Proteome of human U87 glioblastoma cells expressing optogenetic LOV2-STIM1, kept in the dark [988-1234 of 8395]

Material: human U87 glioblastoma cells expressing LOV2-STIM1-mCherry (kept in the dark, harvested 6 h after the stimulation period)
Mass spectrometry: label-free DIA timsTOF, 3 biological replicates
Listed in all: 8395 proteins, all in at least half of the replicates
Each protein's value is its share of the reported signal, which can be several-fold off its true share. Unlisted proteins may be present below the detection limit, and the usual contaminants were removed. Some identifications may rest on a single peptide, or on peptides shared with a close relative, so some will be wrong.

| rank | gene name | name | abundance (ppm) |
| --- | --- | --- | --- |
| 988 | PSAT1 | Phosphoserine aminotransferase | 220 |
| 989 | PCYOX1 | Prenylcysteine oxidase 1 | 220 |
| 990 | TBCA | Tubulin-specific chaperone A | 220 |
| 991 | FBXL12 | F-box/LRR-repeat protein 12 | 220 |
| 992 | LIMS1 | LIM and senescent cell antigen-like-containing domain protein 1 | 220 |
| 993 | MAPK1 | Mitogen-activated protein kinase 1 | 220 |
| 994 | MRPS23 | Small ribosomal subunit protein mS23 | 220 |
| 995 | MMUT | Methylmalonyl-CoA mutase, mitochondrial | 220 |
| 996 | TMEM214 | Transmembrane protein 214 | 220 |
| 997 | LAP3 | Cytosol aminopeptidase | 220 |
| 998 | TUBG1 | Tubulin gamma-1 chain | 220 |
| 999 | NAA15 | N-alpha-acetyltransferase 15, NatA auxiliary subunit | 210 |
| 1000 | MKI67 | Proliferation marker protein Ki-67 | 210 |
| 1001 | CDIPT | CDP-diacylglycerol--inositol 3-phosphatidyltransferase | 210 |
| 1002 | RPL34 | Large ribosomal subunit protein eL34 | 210 |
| 1003 | DDX47 | Probable ATP-dependent RNA helicase DDX47 | 210 |
| 1004 | IARS2 | Isoleucine--tRNA ligase, mitochondrial | 210 |
| 1005 | CRTAP | Cartilage-associated protein | 210 |
| 1006 | TPM1 | Tropomyosin alpha-1 chain | 210 |
| 1007 | RPL7L1 | Ribosomal protein uL30-like | 210 |
| 1008 | AIMP2 | Aminoacyl tRNA synthase complex-interacting multifunctional protein 2 | 210 |
| 1009 | ERP44 | Endoplasmic reticulum resident protein 44 | 210 |
| 1010 | BLMH | Bleomycin hydrolase | 210 |
| 1011 | ARL6IP1 | ADP-ribosylation factor-like protein 6-interacting protein 1 | 210 |
| 1012 | CISD2 | CDGSH iron-sulfur domain-containing protein 2 | 210 |
| 1013 | GAPVD1 | GTPase-activating protein and VPS9 domain-containing protein 1 | 210 |
| 1014 | CARHSP1 | Calcium-regulated heat-stable protein 1 | 210 |
| 1015 | CARS1 | Cysteine--tRNA ligase, cytoplasmic | 210 |
| 1016 | KGD4 | Alpha-ketoglutarate dehydrogenase component 4 | 210 |
| 1017 | ALCAM | CD166 antigen | 210 |
| 1018 | COPS2 | COP9 signalosome complex subunit 2 | 210 |
| 1019 | EIF6 | Eukaryotic translation initiation factor 6 | 210 |
| 1020 | RPL35 | Large ribosomal subunit protein uL29 | 210 |
| 1021 | SYPL1 | Synaptophysin-like protein 1 | 210 |
| 1022 | CKAP5 | Cytoskeleton-associated protein 5 | 210 |
| 1023 | STXBP3 | Syntaxin-binding protein 3 | 210 |
| 1024 | DDX27 | Probable ATP-dependent RNA helicase DDX27 | 210 |
| 1025 | NEDD8 | Ubiquitin-like protein NEDD8 | 210 |
| 1026 | TRA2A | Transformer-2 protein homolog alpha | 210 |
| 1027 | LARS1 | Leucine--tRNA ligase, cytoplasmic | 210 |
| 1028 | NDUFB4 | NADH dehydrogenase [ubiquinone] 1 beta subcomplex subunit 4 | 210 |
| 1029 | ACADM | Medium-chain specific acyl-CoA dehydrogenase, mitochondrial | 210 |
| 1030 | SCFD1 | Sec1 family domain-containing protein 1 | 210 |
| 1031 | TRMT10C | tRNA methyltransferase 10 homolog C | 210 |
| 1032 | GCN1 | Stalled ribosome sensor GCN1 | 210 |
| 1033 | ATOX1 | Copper transport protein ATOX1 | 210 |
| 1034 | PSMD4 | 26S proteasome non-ATPase regulatory subunit 4 | 210 |
| 1035 | CD82 | CD82 antigen | 210 |
| 1036 | RFC5 | Replication factor C subunit 5 | 210 |
| 1037 | TM9SF3 | Transmembrane 9 superfamily member 3 | 210 |
| 1038 | HSPA6 | Heat shock 70 kDa protein 6 | 210 |
| 1039 | SLC25A11 | Mitochondrial 2-oxoglutarate/malate carrier protein | 210 |
| 1040 | DRG2 | Developmentally-regulated GTP-binding protein 2 | 210 |
| 1041 | GNA11 | Guanine nucleotide-binding protein subunit alpha-11 | 210 |
| 1042 | NUP93 | Nuclear pore complex protein Nup93 | 210 |
| 1043 | SPCS2 | Signal peptidase complex subunit 2 | 210 |
| 1044 | CUTA | Protein CutA | 210 |
| 1045 | CAVIN3 | Caveolae-associated protein 3 | 210 |
| 1046 | CISD1 | CDGSH iron-sulfur domain-containing protein 1 | 210 |
| 1047 | GART | Trifunctional purine biosynthetic protein adenosine-3 | 210 |
| 1048 | PPP1R7 | Protein phosphatase 1 regulatory subunit 7 | 210 |
| 1049 | MTPN | Myotrophin | 210 |
| 1050 | CAV1 | Caveolin-1 | 210 |
| 1051 | ELOB | Elongin-B | 210 |
| 1052 | CD9 | CD9 antigen | 210 |
| 1053 | TBCK | TBC domain-containing protein kinase-like protein | 200 |
| 1054 | MPDU1 | Mannose-P-dolichol utilization defect 1 protein | 200 |
| 1055 | NRAS | GTPase NRas | 200 |
| 1056 | P3H1 | Prolyl 3-hydroxylase 1 | 200 |
| 1057 | TRMT112 | Multifunctional methyltransferase subunit TRM112-like protein | 200 |
| 1058 | TNPO1 | Transportin-1 | 200 |
| 1059 | AK3 | GTP:AMP phosphotransferase AK3, mitochondrial | 200 |
| 1060 | STIM1 | Stromal interaction molecule 1 | 200 |
| 1061 | ELOC | Elongin-C | 200 |
| 1062 | EIF1 | Eukaryotic translation initiation factor 1 | 200 |
| 1063 | UNC45A | Protein unc-45 homolog A | 200 |
| 1064 | SRSF11 | Serine/arginine-rich splicing factor 11 | 200 |
| 1065 | PRPF40A | Pre-mRNA-processing factor 40 homolog A | 200 |
| 1066 | RPL22L1 | Ribosomal protein eL22-like | 200 |
| 1067 | EXOSC4 | Exosome complex component RRP41 | 200 |
| 1068 | OCIAD1 | OCIA domain-containing protein 1 | 200 |
| 1069 | SMARCA5 | SWI/SNF-related matrix-associated actin-dependent regulator of chromatin subfamily A member 5 | 200 |
| 1070 | ACP1 | Low molecular weight phosphotyrosine protein phosphatase | 200 |
| 1071 | HDGF | Hepatoma-derived growth factor | 200 |
| 1072 | VAPB | Vesicle-associated membrane protein-associated protein B/C | 200 |
| 1073 | UGGT1 | UDP-glucose:glycoprotein glucosyltransferase 1 | 200 |
| 1074 | U2SURP | U2 snRNP-associated SURP motif-containing protein | 200 |
| 1075 | MRPS9 | Small ribosomal subunit protein uS9m | 200 |
| 1076 | ARHGAP1 | Rho GTPase-activating protein 1 | 200 |
| 1077 | HSD17B4 | Peroxisomal multifunctional enzyme type 2 | 200 |
| 1078 | STT3A | Dolichyl-diphosphooligosaccharide--protein glycosyltransferase subunit STT3A | 200 |
| 1079 | HINT1 | Adenosine 5'-monophosphoramidase HINT1 | 200 |
| 1080 | ACOT7 | Cytosolic acyl coenzyme A thioester hydrolase | 200 |
| 1081 | ARL3 | ADP-ribosylation factor-like protein 3 | 200 |
| 1082 | PCNP | PEST proteolytic signal-containing nuclear protein | 200 |
| 1083 | STX12 | Syntaxin-12 | 200 |
| 1084 | DBN1 | Drebrin | 200 |
| 1085 | RAB23 | Ras-related protein Rab-23 | 200 |
| 1086 | EMC1 | ER membrane protein complex subunit 1 | 200 |
| 1087 | PFAS | Phosphoribosylformylglycinamidine synthase | 200 |
| 1088 | GSPT1 | Eukaryotic peptide chain release factor GTP-binding subunit ERF3A | 200 |
| 1089 | TMED2 | Transmembrane emp24 domain-containing protein 2 | 200 |
| 1090 | BOLA2 | BolA-like protein 2 | 200 |
| 1091 | SRP54 | Signal recognition particle subunit SRP54 | 200 |
| 1092 | SYNE2 | Nesprin-2 | 200 |
| 1093 | BAX | Apoptosis regulator BAX | 200 |
| 1094 | GOT1 | Aspartate aminotransferase, cytoplasmic | 200 |
| 1095 | MTX1 | Metaxin-1 | 200 |
| 1096 | MYO3B | Myosin-IIIb | 200 |
| 1097 | CHD4 | Chromodomain-helicase-DNA-binding protein 4 | 200 |
| 1098 | RAP2B | Ras-related protein Rap-2b | 200 |
| 1099 | NUDT5 | ADP-sugar pyrophosphatase | 200 |
| 1100 | EPRS1 | Bifunctional glutamate/proline--tRNA ligase | 200 |
| 1101 | CDK2 | Cyclin-dependent kinase 2 | 200 |
| 1102 | SCRIB | Protein scribble homolog | 190 |
| 1103 | ATP2B4 | Plasma membrane calcium-transporting ATPase 4 | 190 |
| 1104 | MYO1B | Unconventional myosin-Ib | 190 |
| 1105 | HEBP1 | Heme-binding protein 1 | 190 |
| 1106 | SNX3 | Sorting nexin-3 | 190 |
| 1107 | TPR | Nucleoprotein TPR | 190 |
| 1108 | RPS27L | Ribosomal protein eS27-like | 190 |
| 1109 | COPE | Coatomer subunit epsilon | 190 |
| 1110 | MLEC | Malectin | 190 |
| 1111 | AP1G1 | AP-1 complex subunit gamma-1 | 190 |
| 1112 | SLC25A1 | Tricarboxylate transport protein, mitochondrial | 190 |
| 1113 | COX20 | Cytochrome c oxidase assembly protein COX20, mitochondrial | 190 |
| 1114 | ANXA4 | Annexin A4 | 190 |
| 1115 | MMP14 | Matrix metalloproteinase-14 | 190 |
| 1116 | GTF2I | General transcription factor II-I | 190 |
| 1117 | CDC5L | Cell division cycle 5-like protein | 190 |
| 1118 | HLA-DRA | HLA class II histocompatibility antigen, DR alpha chain | 190 |
| 1119 | YWHAH | 14-3-3 protein eta | 190 |
| 1120 | PRKAR1A | cAMP-dependent protein kinase type I-alpha regulatory subunit | 190 |
| 1121 | GPS1 | COP9 signalosome complex subunit 1 | 190 |
| 1122 | COL6A1 | Collagen alpha-1(VI) chain | 190 |
| 1123 | GSN | Gelsolin | 190 |
| 1124 | POR | NADPH--cytochrome P450 reductase | 190 |
| 1125 | UBA6 | Ubiquitin-like modifier-activating enzyme 6 | 190 |
| 1126 | MBNL1 | Muscleblind-like protein 1 | 190 |
| 1127 | HSPBP1 | Hsp70-binding protein 1 | 190 |
| 1128 | RRAS | Ras-related protein R-Ras | 190 |
| 1129 | MRPL41 | Large ribosomal subunit protein mL41 | 190 |
| 1130 | DDX42 | ATP-dependent RNA helicase DDX42 | 190 |
| 1131 | RPS26 | Small ribosomal subunit protein eS26 | 190 |
| 1132 | DNAJC11 | DnaJ homolog subfamily C member 11 | 190 |
| 1133 | INF2 | Inverted formin-2 | 190 |
| 1134 | CAPZA2 | F-actin-capping protein subunit alpha-2 | 190 |
| 1135 | PNPLA6 | Patatin-like phospholipase domain-containing protein 6 | 190 |
| 1136 | ATXN2L | Ataxin-2-like protein | 190 |
| 1137 | SEC24C | Protein transport protein Sec24C | 190 |
| 1138 | ITGAV | Integrin alpha-V | 190 |
| 1139 | PDCD5 | Programmed cell death protein 5 | 190 |
| 1140 | AGPS | Alkyldihydroxyacetonephosphate synthase, peroxisomal | 190 |
| 1141 | CCAR1 | Cell division cycle and apoptosis regulator protein 1 | 190 |
| 1142 | CBX5 | Chromobox protein homolog 5 | 190 |
| 1143 | CTSA | Lysosomal protective protein | 190 |
| 1144 | SRSF6 | Serine/arginine-rich splicing factor 6 | 190 |
| 1145 | FTH1 | Ferritin heavy chain | 190 |
| 1146 | RAI14 | Ankycorbin | 190 |
| 1147 | BLVRB | Flavin reductase (NADPH) | 190 |
| 1148 | CTBP2 | C-terminal-binding protein 2 | 190 |
| 1149 | FAM98A | Protein FAM98A | 190 |
| 1150 | KPNA4 | Importin subunit alpha-3 | 190 |
| 1151 | BAZ1B | Tyrosine-protein kinase BAZ1B | 190 |
| 1152 | STAU1 | Double-stranded RNA-binding protein Staufen homolog 1 | 190 |
| 1153 | NCLN | BOS complex subunit NCLN | 190 |
| 1154 | PTRH2 | Peptidyl-tRNA hydrolase 2, mitochondrial | 190 |
| 1155 | MRPL24 | Large ribosomal subunit protein uL24m | 190 |
| 1156 | SCP2 | Sterol carrier protein 2 | 190 |
| 1157 | NCSTN | Nicastrin | 190 |
| 1158 | UAP1L1 | UDP-N-acetylhexosamine pyrophosphorylase-like protein 1 | 180 |
| 1159 | SNW1 | SNW domain-containing protein 1 | 180 |
| 1160 | ERLIN1 | Erlin-1 | 180 |
| 1161 | PLOD1 | Procollagen-lysine,2-oxoglutarate 5-dioxygenase 1 | 180 |
| 1162 | STK24 | Serine/threonine-protein kinase 24 | 180 |
| 1163 | BCCIP | BRCA2 and CDKN1A-interacting protein | 180 |
| 1164 | INPP4B | Inositol polyphosphate 4-phosphatase type II | 180 |
| 1165 | SUPT16H | FACT complex subunit SPT16 | 180 |
| 1166 | BET1 | BET1 homolog | 180 |
| 1167 | TMX2 | Thioredoxin-related transmembrane protein 2 | 180 |
| 1168 | RNMT | mRNA cap guanine-N(7) methyltransferase | 180 |
| 1169 | AP1M1 | AP-1 complex subunit mu-1 | 180 |
| 1170 | RAD54B | DNA repair and recombination protein RAD54B | 180 |
| 1171 | GBE1 | 1,4-alpha-glucan-branching enzyme | 180 |
| 1172 | ACTL6A | Actin-like protein 6A | 180 |
| 1173 | FARSA | Phenylalanine--tRNA ligase alpha subunit | 180 |
| 1174 | ENO2 | Gamma-enolase | 180 |
| 1175 | RRP1B | Ribosomal RNA processing protein 1 homolog B | 180 |
| 1176 | VPS45 | Vacuolar protein sorting-associated protein 45 | 180 |
| 1177 | OXSR1 | Serine/threonine-protein kinase OSR1 | 180 |
| 1178 | FKBP8 | Peptidyl-prolyl cis-trans isomerase FKBP8 | 180 |
| 1179 | CLPTM1 | Putative lipid scramblase CLPTM1 | 180 |
| 1180 | MRRF | Ribosome-recycling factor, mitochondrial | 180 |
| 1181 | ANTXR2 | Anthrax toxin receptor 2 | 180 |
| 1182 | BLK | Tyrosine-protein kinase Blk | 180 |
| 1183 | RAB27A | Ras-related protein Rab-27A | 180 |
| 1184 | LUC7L3 | Luc7-like protein 3 | 180 |
| 1185 | SMARCC1 | SWI/SNF complex subunit SMARCC1 | 180 |
| 1186 | SLC35B2 | Adenosine 3'-phospho 5'-phosphosulfate transporter 1 | 180 |
| 1187 | CCDC124 | Coiled-coil domain-containing protein 124 | 180 |
| 1188 | BCAP31 | B-cell receptor-associated protein 31 | 180 |
| 1189 | IRF2BPL | Probable E3 ubiquitin-protein ligase IRF2BPL | 180 |
| 1190 | ARHGEF2 | Rho guanine nucleotide exchange factor 2 | 180 |
| 1191 | ATP5F1D | ATP synthase F(1) complex subunit delta, mitochondrial | 180 |
| 1192 | MTREX | Exosome RNA helicase MTR4 | 180 |
| 1193 | RPL28 | Large ribosomal subunit protein eL28 | 180 |
| 1194 | ATP6V1B2 | V-type proton ATPase subunit B, brain isoform | 180 |
| 1195 | DEGS1 | Sphingolipid delta(4)-desaturase DES1 | 180 |
| 1196 | PRPF8 | Pre-mRNA-processing-splicing factor 8 | 180 |
| 1197 | ACO1 | Cytoplasmic aconitate hydratase | 180 |
| 1198 | HSPA2 | Heat shock-related 70 kDa protein 2 | 180 |
| 1199 | SNX9 | Sorting nexin-9 | 180 |
| 1200 | WBP11 | WW domain-binding protein 11 | 180 |
| 1201 | NDUFS7 | NADH dehydrogenase [ubiquinone] iron-sulfur protein 7, mitochondrial | 180 |
| 1202 | AIMP1 | Aminoacyl tRNA synthase complex-interacting multifunctional protein 1 | 180 |
| 1203 | UROD | Uroporphyrinogen decarboxylase | 180 |
| 1204 | NUP54 | Nucleoporin p54 | 180 |
| 1205 | G3BP2 | Ras GTPase-activating protein-binding protein 2 | 180 |
| 1206 | PLGRKT | Plasminogen receptor (KT) | 180 |
| 1207 | MARS1 | Methionine--tRNA ligase, cytoplasmic | 180 |
| 1208 | APOE | Apolipoprotein E | 180 |
| 1209 | TWF2 | Twinfilin-2 | 180 |
| 1210 | SGTA | Small glutamine-rich tetratricopeptide repeat-containing protein alpha | 180 |
| 1211 | DDX46 | Probable ATP-dependent RNA helicase DDX46 | 180 |
| 1212 | BZW2 | eIF5-mimic protein 1 | 180 |
| 1213 | RALA | Ras-related protein Ral-A | 180 |
| 1214 | LMAN1 | Protein ERGIC-53 | 180 |
| 1215 | LARP1 | La-related protein 1 | 180 |
| 1216 | GLG1 | Golgi apparatus protein 1 | 180 |
| 1217 | C11orf98 | Uncharacterized protein C11orf98 | 180 |
| 1218 | PPP2R5C | Serine/threonine-protein phosphatase 2A 56 kDa regulatory subunit gamma isoform | 170 |
| 1219 | UBE2H | Ubiquitin-conjugating enzyme E2 H | 170 |
| 1220 | LRP1 | Prolow-density lipoprotein receptor-related protein 1 | 170 |
| 1221 | PDXK | Pyridoxal kinase | 170 |
| 1222 | RFC4 | Replication factor C subunit 4 | 170 |
| 1223 | USO1 | General vesicular transport factor p115 | 170 |
| 1224 | TTC1 | Tetratricopeptide repeat protein 1 | 170 |
| 1225 | DLAT | Dihydrolipoyllysine-residue acetyltransferase component of pyruvate dehydrogenase complex, mitochondrial | 170 |
| 1226 | SEC61B | Protein transport protein Sec61 subunit beta | 170 |
| 1227 | ACOT13 | Acyl-coenzyme A thioesterase 13 | 170 |
| 1228 | TMEM205 | Transmembrane protein 205 | 170 |
| 1229 | EXOSC5 | Exosome complex component RRP46 | 170 |
| 1230 | RRM2 | Ribonucleoside-diphosphate reductase subunit M2 | 170 |
| 1231 | TIMM13 | Mitochondrial import inner membrane translocase subunit Tim13 | 170 |
| 1232 | SLC25A24 | Mitochondrial adenyl nucleotide antiporter SLC25A24 | 170 |
| 1233 | SRP72 | Signal recognition particle subunit SRP72 | 170 |
| 1234 | OSBPL9 | Oxysterol-binding protein-related protein 9 | 170 |